DG 44:2

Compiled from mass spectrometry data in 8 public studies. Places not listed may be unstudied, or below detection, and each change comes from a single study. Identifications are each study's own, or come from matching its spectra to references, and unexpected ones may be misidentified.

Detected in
sciatic nerve (Mus musculus) — 3 studies
blood plasma (Mus musculus) — 2 studies
Huh7 cells (Homo sapiens) — 1 study
Huh-7 Lok cells (Homo sapiens) — 1 study
hepatocytes (Homo sapiens) — 1 study
temporal cortex (Brodmann area 38) (Homo sapiens) — 1 study
retina (Mus musculus) — 1 study
dorsal root ganglion (Mus musculus) — 1 study
cerebral cortex (Mus musculus) — 1 study
skeletal muscle (Mus musculus) — 1 study
kidney (Mus musculus) — 1 study

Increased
blood plasma of male C57BL/6 mice; high-fat diet vs control diet, at 16 weeks: 2.3× (n=10)
blood plasma of male C57BL/6 mice; high-fat diet vs control diet, at 24 weeks: 5.1× (n=8)
cultured primary human hepatocytes; fatty acid-enriched medium vs untreated: 3× (n=4)

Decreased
blood plasma of male C57BL/6 mice; diet reversal to 10% fat vs continued high-fat diet, at 24 weeks: 4.3× (n=8)
blood plasma of male C57BL/6 mice; diet reversal to 10% fat vs continued high-fat diet, both with streptozotocin, at 24 weeks: 2.1× (n=9)
cerebral cortex of male C57BL/6J mice; aged (112 weeks) vs young (8 weeks): 2.5× (n=5)